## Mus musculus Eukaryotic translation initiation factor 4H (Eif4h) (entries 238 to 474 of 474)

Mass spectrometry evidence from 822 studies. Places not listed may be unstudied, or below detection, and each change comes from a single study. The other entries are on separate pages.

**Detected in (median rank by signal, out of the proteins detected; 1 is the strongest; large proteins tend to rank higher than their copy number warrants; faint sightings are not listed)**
lacrimal gland [#590 of 1500 (1 study)]
colon enterocytes [#600 of 1500 (1 study)]
EpH4 cells [#660 of 1800 (1 study)]
liver sinusoidal endothelial cells [#1300 of 6500 (1 study)]
glomeruli [#1500 of 9700 (1 study)]
thoracic aorta [#1400 of 7900 (1 study)]
primary neurons [#1500 of 9200 (1 study)]
extensor digitorum longus muscle [#930 of 3400 (2 studies, 470 to 1400)]
colon secretory progenitor cells [#540 of 1100 (1 study)]
skin [#820 of 2600 (4 studies, 460 to 1300)]
medial forebrain bundle [#630 of 1500 (1 study)]
MIN6 cells [#1200 of 5600 (2 studies, 1200 to 1300)]
4-cell embryo [#750 of 2000 (3 studies, 740 to 1100)]
colon (Mus musculus with Citrobacter rodentium) [#1100 of 4700 (1 study)]
1-cell embryo [#750 of 2000 (2 studies, 730 to 770)]
colon tuft cells [#480 of 830 (1 study)]
cardiomyocytes [#1200 of 5500 (3 studies, 740 to 3100)]
germinal vesicle oocytes [#1000 of 3800 (2 studies, 690 to 1400)]
spermatocytes [#1400 of 7000 (1 study)]
brown adipose tissue [#1100 of 4500 (10 studies, middle half 890 to 1400)]
diaphragm [#1300 of 6100 (1 study)]
alveolar macrophages [#1100 of 4000 (1 study)]
heart [#1000 of 3500 (34 studies, middle half 780 to 1400)]
hippocampal slice culture [#720 of 1800 (1 study)]
blood plasma [#850 of 2400 (1 study)]
jejunum [#1200 of 4500 (4 studies, 700 to 1500)]
bone marrow-derived dendritic cells [#940 of 2900 (2 studies, 640 to 1200)]
8-cell embryo [#870 of 2400 (3 studies, 690 to 1000)]
aortic root [#880 of 2400 (1 study)]
sublingual gland [#1100 of 3900 (1 study)]
saliva [#960 of 2700 (1 study)]
peritoneal mast cells [#1300 of 4700 (1 study)]
blood basophils [#1100 of 3700 (1 study)]
muscle [#1100 of 3500 (2 studies, 870 to 1400)]
LLC cells [#1400 of 5500 (1 study)]
mesangial cells [#1100 of 3500 (1 study)]
spinal cord stem cell cultures [#1300 of 4900 (1 study)]
spermatogonia [#1500 of 5900 (2 studies, 1100 to 1800)]
reprogrammed hepatocytes [#1200 of 3800 (1 study)]
submandibular gland [#1200 of 3900 (1 study)]
embryo head [#1700 of 7400 (1 study)]
cornea [#570 of 880 (1 study)]
intestinal epithelial cells [#1700 of 7300 (1 study)]
reticulocytes [#1000 of 2700 (1 study)]
trachea [#660 of 1100 (1 study)]
peritoneal exudate cells [#1400 of 4700 (1 study)]
B cells [#1500 of 6000 (3 studies, 1300 to 3800)]
cornea (Mus musculus with Homo sapiens) [#570 of 830 (1 study)]
cortical cultures (Mus musculus with Human alphaherpesvirus 1) [#1300 of 4100 (1 study)]
hepatocytes [#1400 of 5300 (4 studies, 160 to 2400)]
cultured hippocampal neurons [#1300 of 4400 (1 study)]
tibialis anterior muscle [#890 of 2000 (3 studies, 580 to 1200)]
metaphase II oocytes [#810 of 1600 (1 study)]
tear fluid [#660 of 1100 (1 study)]
pericytes [#1400 of 5000 (1 study)]
superior mesenteric artery [#1000 of 2400 (1 study)]
prefrontal cortex [#1400 of 5100 (3 studies, 430 to 1500)]
splenic CD4+ T cells [#840 of 1700 (1 study)]
astrocytes [#1700 of 6800 (2 studies, 380 to 3000)]
kidney cortex [#850 of 1700 (2 studies, 780 to 930)]
heart left ventricle [#1100 of 2500 (6 studies, 710 to 2900)]
pancreatic cancer organoids [#1500 of 5100 (1 study)]
rectus femoris muscle [#1100 of 2700 (1 study)]
spinal cord macrophages [#2000 of 8400 (1 study)]
rod photoreceptors [#710 of 1100 (1 study)]
cortical projection neurons [#830 of 1400 (1 study)]
blood myeloid cells [#1700 of 6000 (1 study)]
abscess interface (Mus musculus with Staphylococcus aureus) [#1000 of 2200 (1 study)]
synovial fluid [#990 of 2000 (1 study)]
lung neutrophils [#1400 of 4000 (2 studies, 1000 to 1800)]
ventral tegmental area [#1300 of 3200 (1 study)]
liver endothelial cells [#1500 of 4100 (1 study)]
lymph node fibroblastic reticular cells [#1200 of 2800 (1 study)]
kidney [#1700 of 5200 (22 studies, middle half 1000 to 1900)]
KP-1 cells [#1400 of 3600 (1 study)]
gastrocnemius muscle [#1300 of 3100 (6 studies, 880 to 2000)]
nucleus pulposus [#1600 of 4300 (1 study)]
KPK cells [#1400 of 3700 (1 study)]
calvaria [#1600 of 4600 (1 study)]
T-cell blasts [#1500 of 4100 (1 study)]
muscle satellite cells [#1300 of 2700 (1 study)]
colon epithelium (Mus musculus with Citrobacter rodentium) [#1900 of 6300 (1 study)]
dentate gyrus [#1500 of 3800 (2 studies, 800 to 2200)]
preosteoclasts [#1800 of 5600 (1 study)]
mixed forebrain culture [#1500 of 3300 (1 study)]
2-cell embryo [#1100 of 1800 (2 studies, 680 to 1500)]
kidney (Mus musculus with Mouse kidney parvovirus) [#1200 of 2100 (1 study)]
lens fiber cells [#1300 of 2300 (1 study)]
oocytes and preimplantation embryos [#1400 of 2600 (1 study)]
colon epithelial cells [#1900 of 4700 (5 studies, 210 to 3500)]
pulmonary artery smooth muscle cells [#1300 of 2200 (1 study)]
Y1 cells [#1700 of 3400 (1 study)]
bone marrow-derived dendritic cells (Mus musculus with Murine coronavirus) [#1500 of 2600 (1 study)]
quadriceps muscle [#1900 of 4000 (3 studies, 1200 to 2100)]
B16-F10 cells [#2600 of 7400 (1 study)]
cerebrospinal fluid [#1800 of 2800 (1 study)]
small intestine epithelium [#2200 of 4200 (2 studies, 1800 to 2600)]
kidney glomerulus [#3200 of 8800 (1 study)]
kidney tubules [#2800 of 6100 (2 studies, 2300 to 3200)]
sperm [#2600 of 4600 (2 studies, 2000 to 3100)]
liver-recruited macrophages [#2600 of 4600 (1 study)]
ML-1 cells [#4400 of 7000 (1 study)]

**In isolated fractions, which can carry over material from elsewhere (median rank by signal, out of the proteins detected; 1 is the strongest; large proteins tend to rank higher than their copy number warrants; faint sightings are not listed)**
RAW264.7 cells, phagosomes [#32 of 2800 (1 study)]
pancreas, peptide fraction (molecular weight cut-off filtrate) [#24 of 510 (1 study)]
brain, peptide fraction (molecular weight cut-off filtrate) [#46 of 630 (1 study)]
bone marrow-derived dendritic cells, phagosomes [#100 of 2300 (1 study)]
iKras PDAC cells, OOPS organic phase [#120 of 2600 (1 study)]
C2C12 cells, cytoplasm [#240 of 6900 (1 study)]
bone marrow-derived macrophages, phagosomes [#160 of 2100 (1 study)]
bone marrow, cytoplasm [#400 of 7300 (1 study)]
embryonic stem cells, nucleus [#360 of 5400 (2 studies, 200 to 510)]
iKras PDAC cells, RNA-bound proteins (OOPS interface) [#230 of 2200 (1 study)]
cortical neuron neurites, neurites [#330 of 4500 (1 study)]
cancer-associated fibroblasts, culture medium [#300 of 3400 (1 study)]
liver, extracellular matrix [#310 of 2800 (1 study)]
inferior colliculus, synaptosome-enriched P2 fraction [#410 of 4700 (1 study)]
frontal cortex, synaptosomes [#340 of 3000 (1 study)]
stem cells, chromatin [#460 of 4300 (1 study)]
embryonic stem cells, cytosol [#410 of 3300 (1 study)]
cerebral cortex, cytosol [#640 of 8200 (1 study)]
cortical neuron soma, soma [#540 of 5800 (1 study)]
hippocampus, cytosol [#710 of 7800 (1 study)]
brain microvessels, microvascular fragments [#860 of 9100 (1 study)]
cortical cultures, culture medium (Mus musculus with Human alphaherpesvirus 1) [#460 of 2600 (1 study)]
astrocytes, culture medium [#530 of 3400 (1 study)]
cytotoxic T cells, culture medium [#300 of 1000 (1 study)]
small intestinal epithelial cells, cytosol [#690 of 4900 (1 study)]
embryonic stem cells, nuclear extract [#510 of 2700 (1 study)]
fibroblasts, culture medium [#430 of 1900 (2 studies, 290 to 580)]
bone marrow neutrophils, neutrophil extracellular traps [#680 of 4600 (1 study)]
hepatic stellate cells, cytosol [#580 of 3100 (1 study)]
hippocampus, soluble fraction [#410 of 1500 (1 study)]
epiblast stem cells, chromatin [#670 of 4000 (1 study)]
hippocampus, synaptosomes [#750 of 5000 (3 studies, 570 to 1300)]
early differentiated embryonic stem cells, chromatin [#700 of 4200 (1 study)]
skeletal muscle, soluble fraction [#600 of 3100 (1 study)]
striatum, synaptosomes [#970 of 7800 (1 study)]
MC38 cells, culture medium [#470 of 1800 (1 study)]
embryonic fibroblasts, membranes [#700 of 3700 (1 study)]
cortical neurons, membranes [#550 of 2100 (1 study)]
dental epithelium, nucleus [#530 of 2000 (1 study)]
liver, post-nuclear supernatant [#760 of 3800 (1 study)]
bone marrow neutrophils, neutrophil extracellular traps (Mus musculus with SFTS virus) [#800 of 4200 (1 study)]
embryonic stem cells, chromatin [#720 of 3400 (4 studies, 310 to 1100)]
mesothelial cells, cytosol [#840 of 4200 (1 study)]
liver, mitochondria [#580 of 2000 (1 study)]
cortical cultures, culture medium [#680 of 2500 (1 study)]
retina outer nuclear layer, outer nuclear layer [#790 of 3200 (1 study)]
dermal microvascular endothelial cells, extracellular vesicles [#810 of 3300 (1 study)]
bone marrow, membranes [#1300 of 8500 (1 study)]
pancreatic cancer cells, culture medium [#760 of 2800 (1 study)]
liver, nuclear extract [#1200 of 6500 (1 study)]
lung, nuclear extract [#1300 of 7400 (1 study)]
kidney, nuclear extract [#1300 of 7200 (1 study)]
liver, cytoplasm [#1400 of 6600 (1 study)]
cerebral cortex, synaptosomes [#1300 of 6400 (2 studies)]
E0771 LM2 cells, plasma membrane [#970 of 3300 (1 study)]
liver, membranes [#1000 of 3400 (1 study)]
C2C12 cells, nucleus [#1400 of 5800 (1 study)]
small intestinal epithelial cells, membranes [#1500 of 6400 (1 study)]
cerebral cortex, synaptoneurosomes [#2200 of 8600 (1 study)]

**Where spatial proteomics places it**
cytosol [RAW264.7 cells]

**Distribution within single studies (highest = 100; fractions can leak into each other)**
glomerular endothelial cells 100, mesangial cells 65, podocytes 37
thymus 100, lung 15, spleen 12
brain 100, liver 70, kidney 55
small intestine 100, liver 94, heart 77, skeletal muscle 71, down to spleen 30
fractions of neural stem cells: cytosol 100, whole 57, nucleus 14
fractions of 4T1 cells: blebbisomes 100, small extracellular vesicles 65, motile vesicles 63, large extracellular vesicles 31, down to 2800 g pellet 16

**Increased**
low-quality vs standard-quality feeder layer, medium at 16 h [conditioned medium of lethally irradiated mouse 3T3-J2 fibroblast feeder cells]: 3.3x (n=3)
Myc knockout vs control [splenic follicular B cells from mice, sorted and activated in culture with anti-IgM and IL-4 for 24 h]: 2x (n=3)
LPS + IL-4 stimulation vs naive [primary B cells from mouse lymph nodes, activated in culture]: 2.2x (n=3)
LPS and IL-4 (24 h) vs naive [CD19+ B cells sorted from lymph nodes of adult C57BL/6 mice]: 1.8x (n=3)
anti-CD40 (40 h) vs naive [B cells purified from lymph nodes of adult C57BL/6 mice]: 2.2x (n=3)
anti-CD40 + IL-4 (40 h) vs naive [B cells purified from lymph nodes of adult C57BL/6 mice]: 1.9x (n=3)
anti-IgM (40 h) vs naive [B cells purified from lymph nodes of adult C57BL/6 mice]: 2.9x (n=3)
anti-IgM + anti-CD40 (40 h) vs naive [B cells purified from lymph nodes of adult C57BL/6 mice]: 3.1x (n=3); this study has 2 more such comparisons
CD3/CD28 stimulation for 48 h vs not stimulated, Foxk1 knockout [CD8+ T cells from wild-type mice]: 1.7x (n=4)
96 h vs 0 h [mouse embryonic stem cell-derived gastruloids]: 1.6x (n=3)
IL-4 vs untreated [cultured primary mouse mast cells]: 1.9x (n=4)
IgE and IL-4 vs untreated [cultured primary mouse mast cells]: 1.8x (n=4)
IgE and IL-33 vs untreated [cultured primary mouse mast cells]: 1.7x (n=4)
IL-4 and IL-33 vs untreated [cultured primary mouse mast cells]: 2.2x (n=4)
IgE, IL-4 and IL-33 vs untreated [cultured primary mouse mast cells]: 1.8x (n=4)
24 h activation with anti-CD3/CD28 vs resting, young mice [naive CD4+ T cells purified from spleens of mice]: 1.6x (n=3)
postnatal day 5 vs day 2 [oocytes isolated from mouse ovaries]: 1.9x (n=6)
chronic hypoxia vs standard chow diet (normoxia) [right ventricle of adult mice]: 1.7x (n=4)
early pachytene vs zygotene spermatocytes [sorted male germ cells from mouse testis]: 1.7x (n=3)
activated (CD11a-positive) vs control (CD11a-negative) CD4+ T cells, in P2rx7 knockout mice [flow-sorted splenic CD4+ T cells from Plasmodium chabaudi-infected mice at day 6 of infection]: 1.6x (n=3)

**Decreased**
day 17 vs day 11 [amniotic fluid of mouse fetuses]: 4.2x (n=3)
quizartinib (24 h) vs untreated [mouse Ba/F3 cells expressing FLT3-ITD with the insertion in the juxtamembrane domain]: 2x (n=4)
Compound 27 Elovl1 inhibitor (7 days) vs vehicle [membrane fraction of bone marrow cells from INR leukemic mice co-cultured with bone marrow endothelial cells]: 1.6x (n=3)
high-fat diet vs normal chow diet [interscapular brown adipose tissue of mice]: 1.4x (n=4)
CYLD-deficient vs wild-type, day 3 of reprogramming [mouse embryonic fibroblasts and early iPSC colonies during reprogramming with Yamanaka factors]: 3.1x (n=3)
CYLD-deficient vs wild-type, day 4 of reprogramming [mouse embryonic fibroblasts and early iPSC colonies during reprogramming with Yamanaka factors]: 3.2x (n=3)
Slc6a6 (TauT) knockout vs wild type [Lin-negative leukemia stem cells sorted from spleens of leukemic mice]: 1.9x (n=5)
osmotic stress (sucrose 450 mosm/L, 24 h) vs control medium, both Bpgm knockdown [mouse embryonic fibroblast (MEF) cells]: 1.5x (n=5)
tirapazamine-resistant subline (kept in 5 µM tirapazamine) vs parental line [mouse MH22a hepatoma cells]: 1.6x (n=3)
4F mini-oocytes (day 21) vs in vivo fully grown oocytes [oocyte-like cells (mini-oocytes) induced in culture from mouse embryonic stem cells vs fully grown oocytes collected from ovaries of mice]: 2.6x (n=3)
8F mini-oocytes (day 21) vs in vivo fully grown oocytes [oocyte-like cells (mini-oocytes) induced in culture from mouse embryonic stem cells vs fully grown oocytes collected from ovaries of mice]: 2.2x (n=3)
24 h 2D culture of primary hepatocytes vs whole liver [primary hepatocytes isolated from liver of adult male C57BL/6NTac mice and 2D-cultured vs liver of adult male C57BL/6NTac mice]: 1.7x (n=8)
IFN-γ activation vs resting [phagosomes isolated from RAW264.7 mouse macrophages]: 1.9x (n=3)
Maea conditional knockout vs wild type [sorted blood reticulocytes of mice]: 2.2x (n=3)
old vs young [back skin of mice]: 3.1x (n=4)
glutamatergic neuron-specific Fbxo7 knockout vs wild type [synaptic membrane fraction from striatum of mice]: 1.9x (n=3)

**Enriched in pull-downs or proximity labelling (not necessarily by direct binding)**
UV cross-linked vs non-cross-linked, wild type [RNA-bound peptides from brain cells of 12-week-old wild-type and R6/2 Huntington's disease model mice]: 13x (n=5)
UV cross-linked vs non-cross-linked, R6/2 model [RNA-bound peptides from brain cells of 12-week-old wild-type and R6/2 Huntington's disease model mice]: 35x (n=5)
anti-GR pull-down vs IgG pull-down, in wild-type cells [anti-GR ChIP pull-downs from mouse embryonic fibroblasts]: 2x (n=3)
BirA*-Roquin-1 pull-down vs BirA* alone [streptavidin pull-downs of BirA*-fusion proximity labeling in mouse embryonic fibroblasts (MEFs)]: 3.8x (n=4)
wild-type Morc3-3xFLAG rescue pull-down vs untagged control pull-down [anti-FLAG pull-downs from crosslinked chromatin of mouse embryonic stem cells]: quantified only in Morc3 wt rescue (n=3)
anti-ESRRB IP vs control antibody IP, asynchronous cells [control-antibody and anti-ESRRB chromatin immunoprecipitates from crosslinked mouse E14 embryonic stem cells]: 5.9x (n=3)
EU-labelled vs no-EU control, 0 h of NANOG degradation [EU-RNA click-chemistry pull-downs from mouse embryonic stem cells]: quantified only in EU 0 h (n=3)
EU-labelled vs no-EU control, 2 h of NANOG degradation [EU-RNA click-chemistry pull-downs from mouse embryonic stem cells]: quantified only in EU 2 h (n=3)
HRP-coated E. coli phagosome labeling vs unlabeled E. coli control [phagosome lumen proximity-labeling pull-downs from immortalized mouse bone marrow-derived macrophages]: quantified only in HRP E. coli (n=3)
APEX2 labeling vs APEX2-negative control [streptavidin pull-downs from medial forebrain bundle of adult mice with APEX2 expressed in dopaminergic neurons]: quantified only in MFB APEX2 (n=4)
UV-crosslinked vs non-crosslinked oligo-dT pull-down, normoxia [oligo-dT pull-downs of mRNA-bound proteins from mouse mIMCD-3 cells]: 6.6x (n=4)
UV-crosslinked vs non-crosslinked oligo-dT pull-down, hypoxia [oligo-dT pull-downs of mRNA-bound proteins from mouse mIMCD-3 cells]: 12x (n=3)
APEX2 labeling vs APEX2-negative control [streptavidin pull-downs from striatum of adult mice with APEX2 expressed in dopaminergic neurons]: 6.1x (n=4)

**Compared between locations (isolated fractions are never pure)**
MoVes vs large EVs [extracellular vesicles from mouse 4T1 breast cancer cells]: 1.7x higher (n=3)
isolated brain endothelial cells vs full brain tissue [Mus musculus]: 1.9x lower (n=4)
kidney vs brain [Mus musculus]: 1.5x lower (n=2)
kidney vs brain [Mus musculus]: 1.8x lower (n=2)
kidney vs liver, ZT10 [Mus musculus nuclear extract]: 2.2x lower (n=3)
liver vs brain [Mus musculus]: 1.4x lower (n=2)
lung vs kidney [Mus musculus]: quantified only in lung (n=3)
mesangial cells vs endothelial cells [Mus musculus]: 1.5x lower (n=5)
nucleus vs whole cell input [mouse neural stem cells]: 4.1x lower (n=4)
nucleus vs cytosol [mouse neural stem cells]: 6.7x lower (n=4)
podocytes vs endothelial cells [Mus musculus]: 2.4x lower (n=5)
epithelial cell-enriched fraction vs whole jejunum tissue [Mus musculus]: 1.8x lower (n=9)
thymus vs spleen [Mus musculus]: 7.2x higher (n=3)

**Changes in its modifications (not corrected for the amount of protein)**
S150 phosphorylation (Q9WUK2): TrkC D240A;D242A knock-in vs wild type [cortex of 4-6 week-old mice]: 1.3x higher (n=4)
S21 phosphorylation (Q9WUK2): high KCl (56 mM, 5 min) vs low KCl (5.6 mM, 5 min) [cultured hippocampal neurons from mouse embryos (DIV21)]: 1.6x higher (n=4)
S21 phosphorylation (Q9WUK2): 32 °C vs 37 °C, both in 350 mOsm/l medium [quiescent primary lung fibroblasts from mice, grown to confluence in culture]: 2.1x lower (n=2)
S21 phosphorylation (Q9WUK2): day 3 vs day 1 after plating, Erk1 R84H [mouse NIH3T3 cell clones stably expressing human Erk1]: 3.2x lower (n=3)
S21 phosphorylation (Q9WUK2): BVD-523 vs no inhibitor, Erk1 R84S, day 3 [mouse NIH3T3 cell clones stably expressing human Erk1]: 3.5x lower (n=3)
S30 phosphorylation (Q9WUK2): high KCl (56 mM, 5 min) vs low KCl (5.6 mM, 5 min) [cultured hippocampal neurons from mouse embryos (DIV21)]: 1.7x higher (n=4)
Y12 phosphotyrosine (Q9WUK2): Fgfr2 lacking exon 18 vs full-length Fgfr2 [mouse NMuMG mammary epithelial cells stably expressing the indicated construct]: 2.3x higher (n=3)